# Mus musculus Protocadherin 18 (Pcdh18)

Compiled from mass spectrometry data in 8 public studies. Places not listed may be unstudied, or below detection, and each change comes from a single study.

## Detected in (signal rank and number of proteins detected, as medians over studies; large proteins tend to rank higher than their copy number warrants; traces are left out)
- amniotic fluid	rank 270 of 530 (1 study)
- blood plasma	rank 1000 of 2400 (1 study)
- embryonic fibroblasts	rank 3400 of 7300 (2 studies, 2500 to 4400)
- cerebral cortex	rank 4200 of 6600 (1 study)
- lung	rank 6000 of 9700 (1 study)

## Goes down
- day 15 vs day 13 — amniotic fluid of mouse fetuses — 2.1-fold (n=3)
- 200 nM halofuginone (5 h) vs untreated, in eIF2α S/S cells — mouse embryonic fibroblasts with wild-type eIF2α (S/S) — 1.4-fold (n=2)
- 200 nM halofuginone (5 h) vs untreated, in eIF2α A/A cells — mouse embryonic fibroblasts with non-phosphorylatable eIF2α (S51A, A/A) — 1.7-fold (n=2)

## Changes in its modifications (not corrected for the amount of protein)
- S1031 phosphorylation (Q8VHR0): HBSS starvation (1 h) vs fed DMEM, in ULK1-re-expressing cells — ULK1/ULK2 double knockout mouse embryonic fibroblasts — 1.7-fold lower (n=5)
- S778 phosphorylation (Q8VHR0): dexamethasone vs untreated, both insulin-stimulated — mouse 3T3-L1 adipocytes differentiated in culture — 5.1-fold lower (n=4)
- S778 phosphorylation (Q8VHR0): dexamethasone vs untreated, both unstimulated — mouse 3T3-L1 adipocytes differentiated in culture — 4.6-fold lower (n=4)
- S937 phosphorylation (Q8VHR0): HBSS starvation (1 h) vs fed DMEM, in ULK1-re-expressing cells — ULK1/ULK2 double knockout mouse embryonic fibroblasts — 2.2-fold lower (n=5)
- T784 phosphorylation (Q8VHR0): dexamethasone vs untreated, both unstimulated — mouse 3T3-L1 adipocytes differentiated in culture — 10-fold lower (n=4)